## Blood plasma proteome of adult male control (Mipep-floxed) mice (1 to 382 of 765)

Blood plasma was collected from fasted adult male mice fed normal chow. These mice carry loxP-flanked (floxed) alleles of Mipep but no Cre recombinase, so they keep normal levels of miPEP, the mitochondrial intermediate peptidase that trims imported precursor proteins inside mitochondria. They served as littermate controls for mice lacking miPEP specifically in adipocytes, and the plasma proteins were measured by label-free DIA mass spectrometry.

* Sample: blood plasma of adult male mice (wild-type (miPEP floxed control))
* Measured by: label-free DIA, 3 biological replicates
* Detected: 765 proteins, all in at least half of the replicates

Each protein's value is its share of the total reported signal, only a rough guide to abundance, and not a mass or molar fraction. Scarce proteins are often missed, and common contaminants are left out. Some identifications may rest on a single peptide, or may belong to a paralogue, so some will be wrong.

| gene or accession | accession | protein | amount (%) |
| --- | --- | --- | --- |
| Alb | P07724 | Albumin | 27 |
| Serpina1d | Q00897 | Alpha-1-antitrypsin 1-4 | 8.1 |
| Hbb-b1 | P02088 | Hemoglobin subunit beta-1 | 7.4 |
| Apoa1 | Q00623 | Apolipoprotein A-I | 4.8 |
| Serpina1a | P07758 | Alpha-1-antitrypsin 1-1 | 4.2 |
| Serpina3k | P07759 | Serine protease inhibitor A3K | 3.6 |
| Pzp | Q61838 | Pregnancy zone protein | 3.4 |
| Hba | P01942 | Hemoglobin subunit alpha | 3 |
| Ttr | P07309 | Transthyretin | 2.4 |
| Serpina1e | Q00898 | Alpha-1-antitrypsin 1-5 | 2.3 |
| Tf | Q921I1 | Serotransferrin | 2.1 |
| Ces1c | P23953 | Carboxylesterase 1C | 1.9 |
| Hpx | Q91X72 | Hemopexin | 1.6 |
| Mug1 | P28665 | Murinoglobulin-1 | 1.4 |
| Igkc | P01837 | Immunoglobulin kappa constant | 1.3 |
| Ighg2b | P01867 | Immunoglobulin heavy constant gamma 2B | 1.2 |
| Apoa2 | P09813 | Apolipoprotein A-II | 1.1 |
| Fga | E9PV24 | Fibrinogen alpha chain | 1.1 |
| Fgb | Q8K0E8 | Fibrinogen beta chain | 0.81 |
| Kng1 | O08677 | Kininogen-1 | 0.76 |
| C3 | P01027 | Complement C3 | 0.74 |
| Ahsg | P29699 | Alpha-2-HS-glycoprotein | 0.73 |
| Apoa4 | P06728 | Apolipoprotein A-IV | 0.72 |
| Fgg | Q8VCM7 | Fibrinogen gamma chain | 0.71 |
| Ighm | P01872 | Immunoglobulin heavy constant mu | 0.7 |
| Gc | P21614 | Vitamin D-binding protein | 0.48 |
| Apoc3 | P33622 | Apolipoprotein C-III | 0.44 |
| Apoe | P08226 | Apolipoprotein E | 0.43 |
| P01864 | P01864 | Ig gamma-2A chain C region secreted form | 0.4 |
| Hp | Q61646 | Haptoglobin | 0.39 |
| Ltf | P08071 | Lactotransferrin | 0.37 |
| Mup17 | B5X0G2 | Major urinary protein 17 | 0.37 |
| Apoc1 | P34928 | Apolipoprotein C-I | 0.32 |
| P03987 | P03987 | Ig gamma-3 chain C region | 0.32 |
| Serpinc1 | P32261 | Antithrombin-III | 0.32 |
| Plg | P20918 | Plasminogen | 0.29 |
| Ighg1 | P01868 | Ig gamma-1 chain C region secreted form | 0.27 |
| F2 | P19221 | Prothrombin | 0.27 |
| Serpinf2 | Q61247 | Alpha-2-antiplasmin | 0.27 |
| Cp | Q61147 | Ceruloplasmin | 0.27 |
| Serpina1b | P22599 | Alpha-1-antitrypsin 1-2 | 0.27 |
| B2m | P01887 | Beta-2-microglobulin | 0.27 |
| Apoh | Q01339 | Beta-2-glycoprotein 1 | 0.25 |
| P01644 | P01644 | Ig kappa chain V-V region HP R16.7 | 0.25 |
| H2-Q10 | P01898 | H-2 class I histocompatibility antigen, Q10 alpha chain | 0.23 |
| Itih4 | A6X935 | Inter alpha-trypsin inhibitor, heavy chain 4 | 0.23 |
| Orm1 | Q60590 | Alpha-1-acid glycoprotein 1 | 0.23 |
| Fn1 | P11276 | Fibronectin | 0.22 |
| Fetub | Q9QXC1 | Fetuin-B | 0.21 |
| Clu | Q06890 | Clusterin | 0.2 |
| Gsn | P13020 | Gelsolin | 0.19 |
| Hrg | Q9ESB3 | Histidine-rich glycoprotein | 0.18 |
| Cfh | P06909 | Complement factor H | 0.18 |
| Jchain | P01592 | Immunoglobulin J chain | 0.18 |
| Ighv1-61 | P01749 | Ig heavy chain V region 3 | 0.18 |
| P04945 | P04945 | Ig kappa chain V-VI region NQ2-6.1 | 0.17 |
| Afm | O89020 | Afamin | 0.15 |
| Vtn | P29788 | Vitronectin | 0.13 |
| Cfb | P04186 | Complement factor B | 0.13 |
| Ambp | Q07456 | Protein AMBP | 0.13 |
| Mup1 | P11588 | Major urinary protein 1 | 0.13 |
| Cpn2 | Q9DBB9 | Carboxypeptidase N subunit 2 | 0.12 |
| Saa4 | P31532 | Serum amyloid A-4 protein | 0.12 |
| Apom | Q9Z1R3 | Apolipoprotein M | 0.12 |
| Itih2 | Q61703 | Inter-alpha-trypsin inhibitor heavy chain H2 | 0.11 |
| Cfi | Q61129 | Complement factor I | 0.11 |
| Rbp4 | Q00724 | Retinol-binding protein 4 | 0.11 |
| P06330 | P06330 | Ig heavy chain V region AC38 205.12 | 0.11 |
| Cfd | P03953 | Complement factor D | 0.1 |
| Apoc2 | Q05020 | Apolipoprotein C-II | 0.1 |
| Il1rap | Q61730 | Interleukin-1 receptor accessory protein | 0.098 |
| C4b | P01029 | Complement C4-B | 0.096 |
| Itih1 | Q61702 | Inter-alpha-trypsin inhibitor heavy chain H1 | 0.095 |
| P04940 | P04940 | Ig kappa chain V-VI region NQ2-17.4.1 | 0.092 |
| Egfr | Q01279 | Epidermal growth factor receptor | 0.092 |
| P01631 | P01631 | Ig kappa chain V-II region 26-10 | 0.09 |
| Gpx3 | P46412 | Glutathione peroxidase 3 | 0.09 |
| Inhca | Q9DBD0 | Inhibitor of carbonic anhydrase | 0.088 |
| Klkb1 | P26262 | Plasma kallikrein | 0.085 |
| Itih3 | Q61704 | Inter-alpha-trypsin inhibitor heavy chain H3 | 0.085 |
| P01878 | P01878 | Ig alpha chain C region | 0.082 |
| C5 | P06684 | Complement C5 | 0.081 |
| C8a | Q8K182 | Complement component C8 alpha chain | 0.081 |
| Psmb2 | Q9R1P3 | Proteasome subunit beta type-2 | 0.081 |
| Cpn1 | Q9JJN5 | Carboxypeptidase N catalytic chain | 0.077 |
| C4bpa | P08607 | C4b-binding protein | 0.076 |
| Azgp1 | Q64726 | Zinc-alpha-2-glycoprotein | 0.076 |
| Serping1 | P97290 | Plasma protease C1 inhibitor | 0.073 |
| Agt | P11859 | Angiotensinogen | 0.073 |
| Apob | E9Q414 | Apolipoprotein B-100 | 0.073 |
| Apoc4 | Q61268 | Apolipoprotein C-IV | 0.072 |
| Pon1 | P52430 | Serum paraoxonase/arylesterase 1 | 0.071 |
| Adipoq | Q60994 | Adiponectin | 0.071 |
| P01723 | P01723 | Ig lambda-1 chain V region | 0.069 |
| Igkv6-17 | P01633 | Immunoglobulin kappa chain variable 6-17 | 0.069 |
| Serpina6 | Q06770 | Corticosteroid-binding globulin | 0.066 |
| Cd5l | Q9QWK4 | CD5 antigen-like | 0.066 |
| Selenop | P70274 | Selenoprotein P | 0.065 |
| F10 | O88947 | Coagulation factor X | 0.064 |
| Ighg | P01863 | Ig gamma-2A chain C region, A allele | 0.064 |
| Apod | P51910 | Apolipoprotein D | 0.063 |
| C8g | Q8VCG4 | Complement component C8 gamma chain | 0.063 |
| C9 | P06683 | Complement component C9 | 0.062 |
| Ca2 | P00920 | Carbonic anhydrase 2 | 0.059 |
| Trio | Q0KL02 | Triple functional domain protein | 0.056 |
| Serpind1 | P49182 | Heparin cofactor 2 | 0.056 |
| Mbl1 | P39039 | Mannose-binding protein A | 0.055 |
| C8b | Q8BH35 | Complement component C8 beta chain | 0.055 |
| Lum | P51885 | Lumican | 0.053 |
| Lifr | P42703 | Leukemia inhibitory factor receptor | 0.052 |
| Mbl2 | P41317 | Mannose-binding protein C | 0.05 |
| Serpina10 | Q8R121 | Protein Z-dependent protease inhibitor | 0.05 |
| Ighv1-72 | P06328 | Ig heavy chain V region 1-72 | 0.05 |
| Actg1 | P63260 | Actin, cytoplasmic 2 | 0.049 |
| F12 | Q80YC5 | Coagulation factor XII | 0.048 |
| Gpld1 | O70362 | Phosphatidylinositol-glycan-specific phospholipase D | 0.048 |
| P01665 | P01665 | Ig kappa chain V-III region PC 7043 | 0.046 |
| Serpina3m | Q03734 | Serine protease inhibitor A3M | 0.045 |
| Qsox1 | Q8BND5 | Sulfhydryl oxidase 1 | 0.044 |
| P01801 | P01801 | Ig heavy chain V-III region J606 | 0.042 |
| Serpina3n | Q91WP6 | Serine protease inhibitor A3N | 0.041 |
| Dnaaf1 | Q9D2H9 | Dynein axonemal assembly factor 1 | 0.04 |
| P01843 | P01843 | Ig lambda-1 chain C region | 0.04 |
| F13a1 | Q8BH61 | Coagulation factor XIII A chain | 0.04 |
| P01638 | P01638 | Ig kappa chain V-V region L6 | 0.036 |
| Pglyrp2 | Q8VCS0 | N-acetylmuramoyl-L-alanine amidase | 0.035 |
| P01671 | P01671 | Ig kappa chain V-III region PC 7175 | 0.033 |
| Saa1 | P05366 | Serum amyloid A-1 protein | 0.033 |
| Igkv12-41 | P01635 | Immunoglobulin kappa chain variable 12-41 | 0.033 |
| P01667 | P01667 | Ig kappa chain V-III region PC 6308 | 0.032 |
| P84750 | P84750 | Ig kappa chain V region Mem5 | 0.032 |
| P18528 | P18528 | Ig heavy chain V region 6.96 | 0.031 |
| Ces1 | Q8VCC2 | Liver carboxylesterase 1 | 0.031 |
| P01680 | P01680 | Ig kappa chain V-IV region S107B | 0.031 |
| Cpb2 | Q9JHH6 | Carboxypeptidase B2 | 0.03 |
| Mup2 | P11589 | Major urinary protein 2 | 0.03 |
| Prdx2 | Q61171 | Peroxiredoxin-2 | 0.029 |
| Pltp | P55065 | Phospholipid transfer protein | 0.029 |
| Cfp | P11680 | Properdin | 0.029 |
| Serpina1c | Q00896 | Alpha-1-antitrypsin 1-3 | 0.029 |
| Lcat | P16301 | Phosphatidylcholine-sterol acyltransferase | 0.029 |
| Ecm1 | Q61508 | Extracellular matrix protein 1 | 0.028 |
| Masp2 | Q91WP0 | Mannan-binding lectin serine protease 2 | 0.027 |
| Septin2 | P42208 | Septin-2 | 0.027 |
| Mup20 | Q5FW60 | Major urinary protein 20 | 0.027 |
| Igkv5-48 | P01642 | Immunoglobulin kappa variable 5-48 | 0.027 |
| Mup3 | P04939 | Major urinary protein 3 | 0.026 |
| Thbs1 | P35441 | Thrombospondin-1 | 0.026 |
| Pf4 | Q9Z126 | Platelet factor 4 | 0.025 |
| F13b | Q07968 | Coagulation factor XIII B chain | 0.025 |
| C1s1 | Q8CG14 | Complement C1s-1 subcomponent | 0.025 |
| Ubb/Ubc/Rps27a/… | P0CG49 | Polyubiquitin-B | 0.025 |
| P18525 | P18525 | Ig heavy chain V region 5-84 | 0.025 |
| P01654 | P01654 | Ig kappa chain V-III region PC 2880/PC 1229 | 0.024 |
| P01636 | P01636 | Ig kappa chain V-V region MOPC 149 | 0.024 |
| Iglc2 | P01844 | Ig lambda-2 chain C region | 0.024 |
| Crp | P14847 | C-reactive protein | 0.023 |
| P01660 | P01660 | Ig kappa chain V-III region PC 3741/TEPC 111 | 0.023 |
| Lbp | Q61805 | Lipopolysaccharide-binding protein | 0.023 |
| Hgfac | Q9R098 | Hepatocyte growth factor activator serine protease | 0.022 |
| C1qc | Q02105 | Complement C1q subcomponent subunit C | 0.022 |
| Igfals | P70389 | Insulin-like growth factor-binding protein complex acid labile subunit | 0.021 |
| C1qb | P14106 | Complement C1q subcomponent subunit B | 0.021 |
| P18526 | P18526 | Ig heavy chain V region 345 | 0.021 |
| P01747 | P01747 | Ig heavy chain V region 36-65 | 0.02 |
| P01728 | P01728 | Immunoglobulin lambda variable 2 | 0.02 |
| Ca1 | P13634 | Carbonic anhydrase 1 | 0.018 |
| Pi16 | Q9ET66 | Peptidase inhibitor 16 | 0.018 |
| P01806 | P01806 | Ig heavy chain V region 441 | 0.018 |
| Pla2g7 | Q60963 | Platelet-activating factor acetylhydrolase | 0.016 |
| C1ra | Q8CG16 | Complement C1r-A subcomponent | 0.016 |
| Proz | Q9CQW3 | Vitamin K-dependent protein Z | 0.016 |
| P01630 | P01630 | Ig kappa chain V-II region 7S34.1 | 0.016 |
| Ifnar2 | O35664 | Interferon alpha/beta receptor 2 | 0.015 |
| Fbxo44 | Q8BK26 | F-box only protein 44 | 0.015 |
| Gp1ba | O35930 | Platelet glycoprotein Ib alpha chain | 0.015 |
| Spp2 | Q8K1I3 | Secreted phosphoprotein 24 | 0.014 |
| Mug2 | P28666 | Murinoglobulin-2 | 0.014 |
| Csf1r | P09581 | Macrophage colony-stimulating factor 1 receptor | 0.014 |
| Serpinf1 | P97298 | Pigment epithelium-derived factor | 0.014 |
| Efemp1 | Q8BPB5 | EGF-containing fibulin-like extracellular matrix protein 1 | 0.014 |
| Masp1 | P98064 | Mannan-binding lectin serine protease 1 | 0.014 |
| P01643 | P01643 | Ig kappa chain V-V region MOPC 173 | 0.013 |
| Ighv3-6 | P18531 | Ig heavy chain V region 3-6 | 0.013 |
| Fcn1 | O70165 | Ficolin-1 | 0.013 |
| Fbln1 | Q08879 | Fibulin-1 | 0.013 |
| Bpgm | P15327 | Bisphosphoglycerate mutase | 0.012 |
| Ctsb | P10605 | Cathepsin B | 0.012 |
| Crip1 | P63254 | Cysteine-rich protein 1 | 0.012 |
| H2ac4/H2ac6/H2ac7/… | C0HKE1 | Histone H2A type 1-B | 0.011 |
| F5 | O88783 | Coagulation factor V | 0.011 |
| Orm2 | P07361 | Alpha-1-acid glycoprotein 2 | 0.011 |
| Tcn2 | O88968 | Transcobalamin-2 | 0.011 |
| Rassf8 | Q8CJ96 | Ras association domain-containing protein 8 | 0.011 |
| C1qa | P98086 | Complement C1q subcomponent subunit A | 0.01 |
| Blvrb | Q923D2 | Flavin reductase (NADPH) | 0.01 |
| Ppia | P17742 | Peptidyl-prolyl cis-trans isomerase A | 0.0099 |
| P01674 | P01674 | Ig kappa chain V-III region PC 2154 | 0.0096 |
| P01675 | P01675 | Ig kappa chain V-VI region XRPC 44 | 0.0095 |
| Mb | P04247 | Myoglobin | 0.0094 |
| C2 | P21180 | Complement C2 | 0.0094 |
| Igkv7-33 | P01632 | Ig kappa chain V-I region S107A | 0.0086 |
| P01794 | P01794 | Ig heavy chain V region HPCG14 | 0.0082 |
| Ces2e | Q8BK48 | Pyrethroid hydrolase Ces2e | 0.0082 |
| Man1a1 | P45700 | Mannosyl-oligosaccharide 1,2-alpha-mannosidase IA | 0.0081 |
| Pvalb | P32848 | Parvalbumin alpha | 0.0081 |
| Proc | P33587 | Vitamin K-dependent protein C | 0.0081 |
| Pkm | P52480 | Pyruvate kinase PKM | 0.0079 |
| Fabp1 | P12710 | Fatty acid-binding protein, liver | 0.0079 |
| Ighv1-84 | P06327 | Immunoglobulin heavy variable 1-84 | 0.0077 |
| Habp2 | Q8K0D2 | Factor VII-activating protease | 0.0076 |
| Apcs | P12246 | Serum amyloid P-component | 0.0076 |
| F9 | P16294 | Coagulation factor IX | 0.0075 |
| Pros1 | Q08761 | Vitamin K-dependent protein S | 0.0075 |
| Btd | Q8CIF4 | Biotinidase | 0.0073 |
| Clec3b | P43025 | Tetranectin | 0.0072 |
| Sod1 | P08228 | Superoxide dismutase [Cu-Zn] | 0.0072 |
| Fabp4 | P04117 | Fatty acid-binding protein, adipocyte | 0.0069 |
| Syt16 | Q7TN83 | Synaptotagmin-16 | 0.0068 |
| P03976 | P03976 | Ig kappa chain V-II region 17S29.1 | 0.0068 |
| P01786 | P01786 | Ig heavy chain V region MOPC 47A | 0.0067 |
| Fabp3 | P11404 | Fatty acid-binding protein, heart | 0.0066 |
| Ldha | P06151 | L-lactate dehydrogenase A chain | 0.0066 |
| Cpq | Q9WVJ3 | Carboxypeptidase Q | 0.0066 |
| Gstp1 | P19157 | Glutathione S-transferase P 1 | 0.006 |
| Npy | P57774 | Pro-neuropeptide Y | 0.0059 |
| Hbb-b2 | P02089 | Hemoglobin subunit beta-2 | 0.0058 |
| Amy1 | P00687 | Alpha-amylase 1 | 0.0055 |
| Psap | Q61207 | Prosaposin | 0.0055 |
| Il1r2 | P27931 | Interleukin-1 receptor type 2 | 0.0054 |
| P01629 | P01629 | Ig kappa chain V-II region 2S1.3 | 0.0054 |
| Hspa8 | P63017 | Heat shock cognate 71 kDa protein | 0.0053 |
| Igkv9-120 | P01639 | Immunoglobulin kappa chain variable 9-120 | 0.0053 |
| Serpina7 | P61939 | Thyroxine-binding globulin | 0.0053 |
| Ins2 | P01326 | Insulin-2 | 0.0053 |
| Scgb1a1 | Q06318 | Uteroglobin | 0.0052 |
| P01662 | P01662 | Ig kappa chain V-III region ABPC 22/PC 9245 | 0.0051 |
| Mdh1 | P14152 | Malate dehydrogenase, cytoplasmic | 0.0051 |
| Rbp2 | Q08652 | Retinol-binding protein 2 | 0.0051 |
| P01634 | P01634 | Ig kappa chain V-V region MOPC 21 | 0.0051 |
| Calr | P14211 | Calreticulin | 0.0048 |
| P03977 | P03977 | Ig kappa chain V-III region 50S10.1 | 0.0048 |
| Hamp | Q9EQ21 | Hepcidin | 0.0048 |
| Mst1 | P26928 | Hepatocyte growth factor-like protein | 0.0048 |
| P01804 | P01804 | Ig heavy chain V-III region HPC76 | 0.0047 |
| Vcam1 | P29533 | Vascular cell adhesion protein 1 | 0.0047 |
| Gapdh | P16858 | Glyceraldehyde-3-phosphate dehydrogenase | 0.0047 |
| Nme2 | Q01768 | Nucleoside diphosphate kinase B | 0.0046 |
| Txn | P10639 | Thioredoxin | 0.0046 |
| Cst3 | P21460 | Cystatin-C | 0.0046 |
| Ca3 | P16015 | Carbonic anhydrase 3 | 0.0046 |
| H2-D1 | P01899 | H-2 class I histocompatibility antigen, D-B alpha chain | 0.0045 |
| Bche | Q03311 | Cholinesterase | 0.0045 |
| Pgam1 | Q9DBJ1 | Phosphoglycerate mutase 1 | 0.0045 |
| Sod3 | O09164 | Extracellular superoxide dismutase [Cu-Zn] | 0.0045 |
| P01819 | P01819 | Ig heavy chain V region MOPC 141 | 0.0044 |
| Ctss | O70370 | Cathepsin S | 0.0044 |
| Col1a1 | P11087 | Collagen alpha-1(I) chain | 0.0044 |
| Ace | P09470 | Angiotensin-converting enzyme | 0.0044 |
| Gm94 | Q3V2D2 | Uncharacterized protein C5orf46 homolog | 0.0044 |
| Lamp2 | P17047 | Lysosome-associated membrane glycoprotein 2 | 0.0044 |
| Hspa5 | P20029 | Endoplasmic reticulum chaperone BiP | 0.0043 |
| Icam1 | P13597 | Intercellular adhesion molecule 1 | 0.0043 |
| Eef1a1 | P10126 | Elongation factor 1-alpha 1 | 0.0042 |
| Thbs4 | Q9Z1T2 | Thrombospondin-4 | 0.0042 |
| Lyz2 | P08905 | Lysozyme C-2 | 0.0041 |
| Hsp90ab1 | P11499 | Heat shock protein HSP 90-beta | 0.0041 |
| Cir1 | Q9DA19 | Corepressor interacting with RBPJ 1 | 0.004 |
| Igfbp4 | P47879 | Insulin-like growth factor-binding protein 4 | 0.004 |
| Postn | Q62009 | Periostin | 0.004 |
| Prpsap1 | Q9D0M1 | Phosphoribosyl pyrophosphate synthase-associated protein 1 | 0.004 |
| Tubb4b | P68372 | Tubulin beta-4B chain | 0.004 |
| Gpx1 | P11352 | Glutathione peroxidase 1 | 0.004 |
| Pfn1 | P62962 | Profilin-1 | 0.0039 |
| Cd44 | P15379 | CD44 antigen | 0.0039 |
| Igfbp3 | P47878 | Insulin-like growth factor-binding protein 3 | 0.0038 |
| P01750 | P01750 | Ig heavy chain V region 102 | 0.0038 |
| Ces2a | Q8QZR3 | Pyrethroid hydrolase Ces2a | 0.0038 |
| H2-Q8 | P14430 | H-2 class I histocompatibility antigen, Q8 alpha chain | 0.0037 |
| Aldoa | P05064 | Fructose-bisphosphate aldolase A | 0.0037 |
| Saa2 | P05367 | Serum amyloid A-2 protein | 0.0036 |
| Tgfbi | P82198 | Transforming growth factor-beta-induced protein ig-h3 | 0.0036 |
| Vasn | Q9CZT5 | Vasorin | 0.0036 |
| Nelfcd | Q922L6 | Negative elongation factor D | 0.0035 |
| Lipc | P27656 | Hepatic triacylglycerol lipase | 0.0035 |
| Flt4 | P35917 | Vascular endothelial growth factor receptor 3 | 0.0035 |
| Man2b1 | O09159 | Lysosomal alpha-mannosidase | 0.0034 |
| Slc4a1 | P04919 | Band 3 anion transport protein | 0.0034 |
| Cat | P24270 | Catalase | 0.0034 |
| Tfrc | Q62351 | Transferrin receptor protein 1 | 0.0034 |
| Gp5 | O08742 | Platelet glycoprotein V | 0.0033 |
| Psma7 | Q9Z2U0 | Proteasome subunit alpha type-7 | 0.0033 |
| Amy2a5 | P00688 | Pancreatic alpha-amylase 2a5 | 0.0033 |
| Lcp1 | Q61233 | Plastin-2 | 0.0033 |
| Fabp2 | P55050 | Fatty acid-binding protein, intestinal | 0.0032 |
| Iglc3 | P01845 | Ig lambda-3 chain C region | 0.0031 |
| Retnlg | Q8K426 | Resistin-like gamma | 0.0031 |
| Psma6 | Q9QUM9 | Proteasome subunit alpha type-6 | 0.0031 |
| Cela1 | Q91X79 | Chymotrypsin-like elastase family member 1 | 0.0031 |
| H2-K1 | P04223 | H-2 class I histocompatibility antigen, K-K alpha chain | 0.003 |
| Ywhaz | P63101 | 14-3-3 protein zeta/delta | 0.003 |
| Aldob | Q91Y97 | Fructose-bisphosphate aldolase B | 0.0029 |
| Gda | Q9R111 | Guanine deaminase | 0.0029 |
| Psma5 | Q9Z2U1 | Proteasome subunit alpha type-5 | 0.0029 |
| Gfap/Krt73/Krt7 | P03995 | Glial fibrillary acidic protein | 0.0029 |
| Fbln5 | Q9WVH9 | Fibulin-5 | 0.0029 |
| Ak1 | Q9R0Y5 | Adenylate kinase isoenzyme 1 | 0.0028 |
| Igf1 | P05017 | Insulin-like growth factor 1 | 0.0028 |
| Nucb1 | Q02819 | Nucleobindin-1 | 0.0028 |
| Reg3b | P35230 | Regenerating islet-derived protein 3-beta | 0.0028 |
| Clec11a | O88200 | C-type lectin domain family 11 member A | 0.0027 |
| Loxl1 | P97873 | Lysyl oxidase homolog 1 | 0.0027 |
| Pcyox1 | Q9CQF9 | Prenylcysteine oxidase 1 | 0.0027 |
| Apoa5 | Q8C7G5 | Apolipoprotein A-V | 0.0027 |
| Vwf | Q8CIZ8 | von Willebrand factor | 0.0027 |
| Blmh | Q8R016 | Bleomycin hydrolase | 0.0027 |
| Isg15 | Q64339 | Ubiquitin-like protein ISG15 | 0.0027 |
| Psmb1 | O09061 | Proteasome subunit beta type-1 | 0.0027 |
| Apof | Q91V80 | Apolipoprotein F | 0.0027 |
| Tpi1 | P17751 | Triosephosphate isomerase | 0.0026 |
| Colec11 | Q3SXB8 | Collectin-11 | 0.0026 |
| Prdx1 | P35700 | Peroxiredoxin-1 | 0.0026 |
| Col3a1 | P08121 | Collagen alpha-1(III) chain | 0.0025 |
| Golm2 | Q6P2L7 | Protein GOLM2 | 0.0025 |
| Cycs | P62897 | Cytochrome c, somatic | 0.0025 |
| Eef2 | P58252 | Elongation factor 2 | 0.0025 |
| St6galnac1 | Q9QZ39 | Alpha-N-acetylgalactosaminide alpha-2,6-sialyltransferase 1 | 0.0025 |
| Serpina3c | P29621 | Serine protease inhibitor A3C | 0.0025 |
| Ctsd | P18242 | Cathepsin D | 0.0025 |
| Plek | Q9JHK5 | Pleckstrin | 0.0025 |
| F7 | P70375 | Coagulation factor VII | 0.0024 |
| Ppic | P30412 | Peptidyl-prolyl cis-trans isomerase C | 0.0024 |
| Ckm | P07310 | Creatine kinase M-type | 0.0024 |
| Capns1 | O88456 | Calpain small subunit 1 | 0.0023 |
| Psma1 | Q9R1P4 | Proteasome subunit alpha type-1 | 0.0023 |
| Psma3 | O70435 | Proteasome subunit alpha type-3 | 0.0023 |
| Cstb | Q62426 | Cystatin-B | 0.0023 |
| Cela2a | P05208 | Chymotrypsin-like elastase family member 2A | 0.0023 |
| Eno1 | P17182 | Alpha-enolase | 0.0023 |
| Mif | P34884 | Macrophage migration inhibitory factor | 0.0022 |
| Pex19 | Q8VCI5 | Peroxisomal biogenesis factor 19 | 0.0022 |
| Psma2 | P49722 | Proteasome subunit alpha type-2 | 0.0022 |
| Psma4 | Q9R1P0 | Proteasome subunit alpha type-4 | 0.0022 |
| Igkv2-112 | P01627 | Immunoglobulin kappa variable 2-112 | 0.0022 |
| Rpl26 | P61255 | Large ribosomal subunit protein uL24 | 0.0022 |
| Serpine2 | Q07235 | Glia-derived nexin | 0.0021 |
| Atp5f1b | P56480 | ATP synthase F(1) complex catalytic subunit beta, mitochondrial | 0.0021 |
| Fap | P97321 | Prolyl endopeptidase FAP | 0.0021 |
| Cdh5 | P55284 | Cadherin-5 | 0.0021 |
| Hbb-bh1 | P04444 | Hemoglobin subunit beta-H1 | 0.0021 |
| Lmna | P48678 | Prelamin-A/C | 0.002 |
| Cfl1 | P18760 | Cofilin-1 | 0.002 |
| Psmb10 | O35955 | Proteasome subunit beta type-10 | 0.002 |
| Ces1e | Q64176 | Carboxylesterase 1E | 0.002 |
| Snca | O55042 | Alpha-synuclein | 0.002 |
| Acta2 | P62737 | Actin, aortic smooth muscle | 0.002 |
| Psmb6 | Q60692 | Proteasome subunit beta type-6 | 0.002 |
| Ccl8 | Q9Z121 | C-C motif chemokine 8 | 0.002 |
| Pdia3 | P27773 | Protein disulfide-isomerase A3 | 0.002 |
| Prdx6 | O08709 | Peroxiredoxin-6 | 0.002 |
| Lrrc45 | Q8CIM1 | Leucine-rich repeat-containing protein 45 | 0.002 |
| C1qtnf3 | Q9ES30 | Complement C1q tumor necrosis factor-related protein 3 | 0.0019 |
| Spink1 | P09036 | Serine protease inhibitor Kazal-type 1 | 0.0019 |
| Ran | P62827 | GTP-binding nuclear protein Ran | 0.0019 |
| Ptprg | Q05909 | Receptor-type tyrosine-protein phosphatase gamma | 0.0019 |
| Tfpi | O54819 | Tissue factor pathway inhibitor | 0.0019 |
| Tkt | P40142 | Transketolase | 0.0019 |
| Ces3a | Q63880 | Carboxylesterase 3A | 0.0019 |
| Ncam1 | P13595 | Neural cell adhesion molecule 1 | 0.0019 |
| Spp1 | P10923 | Osteopontin | 0.0018 |
| Arhgdia | Q99PT1 | Rho GDP-dissociation inhibitor 1 | 0.0018 |
| Il18bp | Q9Z0M9 | Interleukin-18-binding protein | 0.0018 |
| Ctsa | P16675 | Lysosomal protective protein | 0.0018 |
| Igh-VJ558 | P01758 | Ig heavy chain V region 108A | 0.0018 |
| Col1a2 | Q01149 | Collagen alpha-2(I) chain | 0.0018 |
| Eif5a | P63242 | Eukaryotic translation initiation factor 5A-1 | 0.0018 |
| Tuba1b | P05213 | Tubulin alpha-1B chain | 0.0017 |
| Dbi | P31786 | Acyl-CoA-binding protein | 0.0017 |
| Hsp90b1 | P08113 | Endoplasmin | 0.0017 |
| Plxdc2 | Q9DC11 | Plexin domain-containing protein 2 | 0.0017 |
| Glo1 | Q9CPU0 | Lactoylglutathione lyase | 0.0017 |
| Cdh1 | P09803 | Cadherin-1 | 0.0017 |

Albumin, several alpha-1-antitrypsin paralogues, apolipoproteins, transthyretin, transferrin, fibrinogen chains and immunoglobulins dominate the list, as expected for mouse plasma. Haemoglobin beta and alpha chains also rank near the top, which points to some haemolysis or red-cell carryover during blood collection. Major urinary protein 17 is detected; it is a liver-secreted protein that is abundant in male mice.